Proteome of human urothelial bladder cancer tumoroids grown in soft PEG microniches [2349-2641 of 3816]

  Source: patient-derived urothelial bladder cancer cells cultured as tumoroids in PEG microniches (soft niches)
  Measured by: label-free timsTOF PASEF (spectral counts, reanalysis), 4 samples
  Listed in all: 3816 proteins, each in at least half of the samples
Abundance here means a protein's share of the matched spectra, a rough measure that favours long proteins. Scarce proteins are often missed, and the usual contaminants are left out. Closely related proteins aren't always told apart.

TKFC (Triokinase/FMN cyclase): 110 ppm; PPM1A (Protein phosphatase 1A): 110 ppm; RBM27 (RNA-binding protein 27): 110 ppm; FLOT1 (Flotillin-1): 110 ppm; EOGT (EGF domain-specific O-linked N-acetylglucosamine transferase): 110 ppm; UBR5 (E3 ubiquitin-protein ligase UBR5): 110 ppm; SMPD4 (Sphingomyelin phosphodiesterase 4): 110 ppm; WIPF2 (WAS/WASL-interacting protein family member 2): 110 ppm.
EPS15 (Epidermal growth factor receptor substrate 15): 110 ppm; WASHC5 (WASH complex subunit 5): 110 ppm; TRABD (TraB domain-containing protein): 110 ppm; MED23 (Mediator of RNA polymerase II transcription subunit 23): 110 ppm; HIGD1A (HIG1 domain family member 1A, mitochondrial): 110 ppm; BAZ2A (Bromodomain adjacent to zinc finger domain protein 2A): 110 ppm; GFUS (GDP-L-fucose synthase): 110 ppm; TMEM106B (Transmembrane protein 106B): 110 ppm.
MTIF2 (Translation initiation factor IF-2, mitochondrial): 110 ppm; SMARCC1 (SWI/SNF complex subunit SMARCC1): 110 ppm; NCSTN (Nicastrin): 110 ppm; THOC3 (THO complex subunit 3): 110 ppm; STAM2 (Signal transducing adapter molecule 2): 110 ppm; TLE3 (Transducin-like enhancer protein 3): 110 ppm; FKBP11 (Peptidyl-prolyl cis-trans isomerase FKBP11): 110 ppm; FAF1 (FAS-associated factor 1): 110 ppm.
RAB13 (Ras-related protein Rab-13): 110 ppm, seen in 3 of 4; ASH2L (Set1/Ash2 histone methyltransferase complex subunit ASH2): 110 ppm; DDX41 (Probable ATP-dependent RNA helicase DDX41): 110 ppm; SEC24B (Protein transport protein Sec24B): 110 ppm; GCDH (Glutaryl-CoA dehydrogenase, mitochondrial): 110 ppm; CHID1 (Chitinase domain-containing protein 1): 110 ppm; TMEM40 (Transmembrane protein 40): 110 ppm; CYB5B (Cytochrome b5 type B): 110 ppm.
ORC3 (Origin recognition complex subunit 3): 110 ppm; ZC3H18 (Zinc finger CCCH domain-containing protein 18): 110 ppm; UBAC2 (Ubiquitin-associated domain-containing protein 2): 110 ppm; CHCHD3 (MICOS complex subunit MIC19): 110 ppm; TRIP4 (Activating signal cointegrator 1): 110 ppm; SLC25A22 (Mitochondrial glutamate carrier 1): 110 ppm; FOSL2 (Fos-related antigen 2): 110 ppm; ANKFY1 (Rabankyrin-5): 110 ppm.
EXOSC2 (Exosome complex component RRP4): 110 ppm; GSTZ1 (Maleylacetoacetate isomerase): 110 ppm; PHIP (PH-interacting protein): 110 ppm; RBM12B (RNA-binding protein 12B): 110 ppm; ARL6IP5 (PRA1 family protein 3): 110 ppm; FOXO3 (Forkhead box protein O3): 110 ppm; AAMP (Angio-associated migratory cell protein): 110 ppm; SPINT1 (Kunitz-type protease inhibitor 1): 110 ppm.
NDUFB6 (NADH dehydrogenase [ubiquinone] 1 beta subcomplex subunit 6): 110 ppm; MRPS15 (Small ribosomal subunit protein uS15m): 110 ppm; EIF2B3 (Translation initiation factor eIF2B subunit gamma): 110 ppm; GTF3C5 (General transcription factor 3C polypeptide 5): 110 ppm, seen in 3 of 4; WASL (Actin nucleation-promoting factor WASL): 110 ppm; UBR7 (Putative E3 ubiquitin-protein ligase UBR7): 100 ppm; TYMS (Thymidylate synthase): 100 ppm; YKT6 (Synaptobrevin homolog YKT6): 93 ppm.
CC2D1A (Coiled-coil and C2 domain-containing protein 1A): 93 ppm; ITPK1 (Inositol-tetrakisphosphate 1-kinase): 93 ppm; MRPL47 (Large ribosomal subunit protein uL29m): 93 ppm; OXSM (3-oxoacyl-[acyl-carrier-protein] synthase, mitochondrial): 93 ppm, seen in 3 of 4; TMEM68 (DGAT1/2-independent enzyme synthesizing storage lipids): 93 ppm; NOSIP (Nitric oxide synthase-interacting protein): 93 ppm; EFL1 (Elongation factor-like GTPase 1): 93 ppm; TSN (Translin): 93 ppm.
TOM1 (Target of Myb1 membrane trafficking protein): 93 ppm; ENDOD1 (Endonuclease domain-containing 1 protein): 93 ppm; IGFBP3 (Insulin-like growth factor-binding protein 3): 93 ppm; TAPBPL (Tapasin-related protein): 93 ppm; DCTN4 (Dynactin subunit 4): 93 ppm; TUBB6 (Tubulin beta-6 chain): 93 ppm; ATP2C1 (Calcium-transporting ATPase type 2C member 1): 93 ppm; GTF3C3 (General transcription factor 3C polypeptide 3): 93 ppm.
SDAD1 (Protein SDA1 homolog): 93 ppm; HDGFL2 (Hepatoma-derived growth factor-related protein 2): 93 ppm; STK10 (Serine/threonine-protein kinase 10): 93 ppm; GAK (Cyclin-G-associated kinase): 93 ppm; SKP1 (S-phase kinase-associated protein 1): 91 ppm; SNAP29 (Synaptosomal-associated protein 29): 91 ppm; BICD2 (Protein bicaudal D homolog 2): 91 ppm; PPP4C (Serine/threonine-protein phosphatase 4 catalytic subunit): 91 ppm.
THOC7 (THO complex subunit 7): 91 ppm; AGPAT3 (1-acyl-sn-glycerol-3-phosphate acyltransferase gamma): 91 ppm; CRTAP (Cartilage-associated protein): 91 ppm; PARP12 (Protein mono-ADP-ribosyltransferase PARP12): 91 ppm; TMX2 (Thioredoxin-related transmembrane protein 2): 91 ppm; PPIF (Peptidyl-prolyl cis-trans isomerase F, mitochondrial): 91 ppm; IFT25 (Intraflagellar transport protein 25 homolog): 91 ppm; USP10 (Ubiquitin carboxyl-terminal hydrolase 10): 91 ppm.
EMG1 (Ribosomal RNA small subunit methyltransferase NEP1): 91 ppm; MAP7 (Ensconsin): 91 ppm, seen in 3 of 4; AHNAK2 (Protein AHNAK2): 91 ppm; LNPK (Endoplasmic reticulum junction formation protein lunapark): 91 ppm; HACD2 (Very-long-chain (3R)-3-hydroxyacyl-CoA dehydratase 2): 91 ppm; SLC12A9 (Solute carrier family 12 member 9): 90 ppm; FKBP9 (Peptidyl-prolyl cis-trans isomerase FKBP9): 90 ppm; ITPKC (Inositol-trisphosphate 3-kinase C): 90 ppm.
FNDC3B (Fibronectin type III domain-containing protein 3B): 90 ppm; RAB38 (Ras-related protein Rab-38): 90 ppm; LCLAT1 (Lysocardiolipin acyltransferase 1): 90 ppm; TST (Thiosulfate sulfurtransferase): 90 ppm; CBFB (Core-binding factor subunit beta): 90 ppm; OCIAD2 (OCIA domain-containing protein 2): 90 ppm; RBM17 (Splicing factor 45): 90 ppm; DPYSL3 (Dihydropyrimidinase-related protein 3): 90 ppm.
CDKAL1 (Threonylcarbamoyladenosine tRNA methylthiotransferase): 90 ppm; EPN1 (Epsin-1): 90 ppm; KGD4 (Alpha-ketoglutarate dehydrogenase component 4): 90 ppm; NAPRT (Nicotinate phosphoribosyltransferase): 90 ppm; MRPL23 (Large ribosomal subunit protein uL23m): 90 ppm; KIF11 (Kinesin-like protein KIF11): 90 ppm; EPS15L1 (Epidermal growth factor receptor substrate 15-like 1): 90 ppm; RNMT (mRNA cap guanine-N(7) methyltransferase): 90 ppm.
PSMD9 (26S proteasome non-ATPase regulatory subunit 9): 90 ppm; FAM114A1 (Protein NOXP20): 90 ppm; IPO8 (Importin-8): 90 ppm; MRPL17 (Large ribosomal subunit protein bL17m): 90 ppm; EXOC6B (Exocyst complex component 6B): 90 ppm; H1-3 (Histone H1.3): 90 ppm; GLA (Alpha-galactosidase A): 90 ppm; CWC22 (Pre-mRNA-splicing factor CWC22 homolog): 90 ppm.
STX4 (Syntaxin-4): 90 ppm; POLR2H (DNA-directed RNA polymerases I, II, and III subunit RPABC3): 90 ppm; RPL27A (Large ribosomal subunit protein uL15): 90 ppm; COA3 (Cytochrome c oxidase assembly factor 3 homolog, mitochondrial): 90 ppm; PPP2R5D (Serine/threonine-protein phosphatase 2A 56 kDa regulatory subunit delta isoform): 90 ppm; MSRA (Mitochondrial peptide methionine sulfoxide reductase): 90 ppm; OSGEP (tRNA N6-adenosine threonylcarbamoyltransferase): 90 ppm; ATP6V1C1 (V-type proton ATPase subunit C 1): 90 ppm.
PSMB7 (Proteasome subunit beta type-7): 90 ppm; GSDME (Gasdermin-E): 90 ppm; RAB32 (Ras-related protein Rab-32): 90 ppm; RAP1BL (Ras-related protein Rap-1b-like protein): 90 ppm; EIF4A2 (Eukaryotic initiation factor 4A-II): 90 ppm; PGLS (6-phosphogluconolactonase): 90 ppm; GALNT5 (Polypeptide N-acetylgalactosaminyltransferase 5): 90 ppm; NDUFS7 (NADH dehydrogenase [ubiquinone] iron-sulfur protein 7, mitochondrial): 90 ppm.
PTRHD1 (Putative peptidyl-tRNA hydrolase PTRHD1): 90 ppm; ORMDL2 (ORM1-like protein 2): 90 ppm; RDH11 (Retinol dehydrogenase 11): 90 ppm; PAM16 (Mitochondrial import inner membrane translocase subunit TIM16): 90 ppm; ATP6V1G1 (V-type proton ATPase subunit G 1): 90 ppm; PPFIBP1 (Liprin-beta-1): 90 ppm; ABRACL (Costars family protein ABRACL): 90 ppm; ALG1 (Chitobiosyldiphosphodolichol beta-mannosyltransferase): 90 ppm.
CASP7 (Caspase-7): 90 ppm; DIABLO (Diablo IAP-binding mitochondrial protein): 90 ppm; STX7 (Syntaxin-7): 90 ppm; RABAC1 (Prenylated Rab acceptor protein 1): 90 ppm; NUDT9 (ADP-ribose pyrophosphatase, mitochondrial): 90 ppm; DOCK7 (Dedicator of cytokinesis protein 7): 90 ppm; POLR2E (DNA-directed RNA polymerases I, II, and III subunit RPABC1): 89 ppm; PIP4K2B (Phosphatidylinositol 5-phosphate 4-kinase type-2 beta): 89 ppm.
MCU (Calcium uniporter protein, mitochondrial): 89 ppm; RABGGTA (Geranylgeranyl transferase type-2 subunit alpha): 89 ppm; SH3GL1 (Endophilin-A2): 89 ppm; TSFM (Elongation factor Ts, mitochondrial): 89 ppm; SH3GLB1 (Endophilin-B1): 89 ppm; WDR70 (WD repeat-containing protein 70): 89 ppm; DPF2 (Zinc finger protein ubi-d4): 89 ppm; ABHD10 (Palmitoyl-protein thioesterase ABHD10, mitochondrial): 89 ppm.
CTSZ (Cathepsin Z): 89 ppm; MFF (Mitochondrial fission factor): 89 ppm; YY1 (Transcriptional repressor protein YY1): 89 ppm; CCDC43 (Coiled-coil domain-containing protein 43): 89 ppm; FBXO7 (F-box only protein 7): 89 ppm; RPRD2 (Regulation of nuclear pre-mRNA domain-containing protein 2): 89 ppm; EEFSEC (Selenocysteine-specific elongation factor): 89 ppm; VAMP7 (Vesicle-associated membrane protein 7): 89 ppm.
SUN2 (SUN domain-containing protein 2): 89 ppm; GNA13 (Guanine nucleotide-binding protein subunit alpha-13): 89 ppm; LSM6 (U6 snRNA-associated Sm-like protein LSm6): 89 ppm; PPP1R9B (Neurabin-2): 89 ppm; UBXN1 (UBX domain-containing protein 1): 89 ppm; RPL36A (Large ribosomal subunit protein eL42): 89 ppm; KPNA1 (Importin subunit alpha-5): 89 ppm; FAM91A1 (Protein FAM91A1): 89 ppm.
IFI44 (Interferon-induced protein 44): 89 ppm; ATG5 (Autophagy protein 5): 89 ppm, seen in 3 of 4; PCM1 (Pericentriolar material 1 protein): 89 ppm, seen in 3 of 4; ODR4 (Protein odr-4 homolog): 89 ppm; JMJD6 (Bifunctional arginine demethylase and lysyl-hydroxylase JMJD6): 89 ppm; DCAF13 (DDB1- and CUL4-associated factor 13): 89 ppm; EIF3K (Eukaryotic translation initiation factor 3 subunit K): 89 ppm; SLC39A7 (Zinc transporter SLC39A7): 89 ppm.
GTF2F1 (General transcription factor IIF subunit 1): 89 ppm; TRIO (Triple functional domain protein): 89 ppm; ALDH6A1 (Methylmalonate-semialdehyde/malonate-semialdehyde dehydrogenase [acylating], mitochondrial): 89 ppm; OSBPL2 (Oxysterol-binding protein-related protein 2): 89 ppm; CBX3 (Chromobox protein homolog 3): 89 ppm; COPS8 (COP9 signalosome complex subunit 8): 89 ppm; EHBP1L1 (EH domain-binding protein 1-like protein 1): 89 ppm, seen in 3 of 4; MPZL2 (Myelin protein zero-like protein 2): 89 ppm.
SPR (Sepiapterin reductase): 89 ppm; HS2ST1 (Heparan sulfate 2-O-sulfotransferase 1): 89 ppm, seen in 3 of 4; TFIP11 (Tuftelin-interacting protein 11): 89 ppm; KIF21A (Kinesin-like protein KIF21A): 89 ppm; NBN (Nibrin): 89 ppm; VMP1 (Vacuole membrane protein 1): 89 ppm; RTF2 (Replication termination factor 2): 89 ppm, seen in 3 of 4; DUOXA2 (Dual oxidase maturation factor 2): 89 ppm.
LGALS9 (Galectin-9): 89 ppm; POLB (DNA polymerase beta): 89 ppm; SCRN1 (Secernin-1): 89 ppm; PPA2 (Inorganic pyrophosphatase 2, mitochondrial): 89 ppm; RMDN1 (Regulator of microtubule dynamics protein 1): 89 ppm; SEC61B (Protein transport protein Sec61 subunit beta): 89 ppm; SCO2 (Protein SCO2 homolog, mitochondrial): 89 ppm, seen in 3 of 4; XPNPEP3 (Xaa-Pro aminopeptidase 3): 89 ppm.
SCAMP2 (Secretory carrier-associated membrane protein 2): 89 ppm; SRA1 (Steroid receptor RNA activator 1): 89 ppm; CHMP2B (Charged multivesicular body protein 2b): 89 ppm; SMNDC1 (Survival of motor neuron-related-splicing factor 30): 89 ppm; HMGCL (Hydroxymethylglutaryl-CoA lyase, mitochondrial): 89 ppm; DHFR (Dihydrofolate reductase): 89 ppm; TXN2 (Thioredoxin, mitochondrial): 89 ppm; MRPL58 (Large ribosomal subunit protein mL62): 89 ppm.
IRF6 (Interferon regulatory factor 6): 89 ppm; PBRM1 (Protein polybromo-1): 89 ppm; NLE1 (Notchless protein homolog 1): 89 ppm; TAOK1 (Serine/threonine-protein kinase TAO1): 89 ppm; ZCCHC8 (Zinc finger CCHC domain-containing protein 8): 89 ppm; ZC3H4 (Zinc finger CCCH domain-containing protein 4): 89 ppm; DCXR (L-xylulose reductase): 89 ppm; HARS2 (Histidine--tRNA ligase, mitochondrial): 89 ppm.
UROD (Uroporphyrinogen decarboxylase): 89 ppm; RAB6A (Ras-related protein Rab-6A): 89 ppm; RB1 (Retinoblastoma-associated protein): 89 ppm; CHCHD6 (MICOS complex subunit MIC25): 89 ppm; MRRF (Ribosome-recycling factor, mitochondrial): 89 ppm; IST1 (IST1 homolog): 89 ppm; CPD (Carboxypeptidase D): 89 ppm; EIF2D (Eukaryotic translation initiation factor 2D): 89 ppm, seen in 3 of 4.
THOC5 (THO complex subunit 5): 89 ppm; SAR1B (Small COPII coat GTPase SAR1B): 89 ppm; RAVER1 (Ribonucleoprotein PTB-binding 1): 89 ppm; PAK4 (Serine/threonine-protein kinase PAK 4): 89 ppm; ABHD14B (Putative protein-lysine deacylase ABHD14B): 89 ppm; DNAJC10 (DnaJ homolog subfamily C member 10): 89 ppm, seen in 3 of 4; ACOT2/ACOT1 (Acyl-coenzyme A thioesterase 2, mitochondrial): 89 ppm; ARFGEF1 (Brefeldin A-inhibited guanine nucleotide-exchange protein 1): 89 ppm, seen in 3 of 4.
PANK2 (Pantothenate kinase 2, mitochondrial): 89 ppm; PHF6 (PHD finger protein 6): 88 ppm; WASHC2A (WASH complex subunit 2A): 88 ppm; MINPP1 (Multiple inositol polyphosphate phosphatase 1): 88 ppm; PQBP1 (Polyglutamine-binding protein 1): 88 ppm; VRK2 (Serine/threonine-protein kinase VRK2): 88 ppm; PPID (Peptidyl-prolyl cis-trans isomerase D): 88 ppm; CRK (Adapter molecule crk): 88 ppm, seen in 3 of 4.
STIM1 (Stromal interaction molecule 1): 88 ppm; RAB8B (Ras-related protein Rab-8B): 88 ppm; GLUL (Glutamine synthetase): 88 ppm, seen in 3 of 4; SOWAHC (Ankyrin repeat domain-containing protein SOWAHC): 88 ppm; RMND1 (Required for meiotic nuclear division protein 1 homolog): 88 ppm, seen in 3 of 4; BCAT1 (Branched-chain-amino-acid aminotransferase, cytosolic): 88 ppm; GALM (Galactose mutarotase): 88 ppm; FAS (Tumor necrosis factor receptor superfamily member 6): 88 ppm.
NCK1 (SH2/SH3 adapter protein NCK1): 88 ppm, seen in 3 of 4; KEAP1 (Kelch-like ECH-associated protein 1): 88 ppm; PHPT1 (14 kDa phosphohistidine phosphatase): 88 ppm; MORC3 (MORC family CW-type zinc finger protein 3): 88 ppm, seen in 3 of 4; ARK2N (Protein ARK2N): 88 ppm; UBE2A (Ubiquitin-conjugating enzyme E2 A): 88 ppm, seen in 3 of 4; GTF3C1 (General transcription factor 3C polypeptide 1): 88 ppm; MST1R (Macrophage-stimulating protein receptor): 88 ppm.
PPP1CB (Serine/threonine-protein phosphatase PP1-beta catalytic subunit): 74 ppm; VAV2 (Guanine nucleotide exchange factor VAV2): 74 ppm; TMBIM6 (Bax inhibitor 1): 74 ppm; ADI1 (Acireductone dioxygenase): 74 ppm; SLC16A1 (Monocarboxylate transporter 1): 74 ppm; PPIE (Peptidyl-prolyl cis-trans isomerase E): 74 ppm; INTS13 (Integrator complex subunit 13): 74 ppm; ARFIP2 (Arfaptin-2): 74 ppm.
OTUB2 (Ubiquitin thioesterase OTUB2): 74 ppm; ANKRD22 (Ankyrin repeat domain-containing protein 22): 74 ppm; REEP5 (Receptor expression-enhancing protein 5): 74 ppm; CHMP3 (Charged multivesicular body protein 3): 74 ppm; RPS27L (Ribosomal protein eS27-like): 74 ppm; NUDT4 (Diphosphoinositol polyphosphate phosphohydrolase 2): 74 ppm, seen in 3 of 4; KRT87P (Putative keratin-87 protein): 74 ppm; ANO6 (Anoctamin-6): 74 ppm.
TMEM11 (Transmembrane protein 11, mitochondrial): 74 ppm; FAU (Ubiquitin-like FUBI-ribosomal protein eS30 fusion protein): 74 ppm; TFCP2 (Alpha-globin transcription factor CP2): 74 ppm; CZIB (CXXC motif containing zinc binding protein): 74 ppm; CSK (Tyrosine-protein kinase CSK): 74 ppm; RDH13 (Retinol dehydrogenase 13): 74 ppm; USP8 (Ubiquitin carboxyl-terminal hydrolase 8): 74 ppm; TMT1A (Thiol S-methyltransferase TMT1A): 74 ppm.
UFD1 (Ubiquitin recognition factor in ER-associated degradation protein 1): 74 ppm; MBD2 (Methyl-CpG-binding domain protein 2): 74 ppm; SYNJ2BP (Synaptojanin-2-binding protein): 74 ppm; LRWD1 (Leucine-rich repeat and WD repeat-containing protein 1): 74 ppm; DCUN1D1 (DCN1-like protein 1): 74 ppm.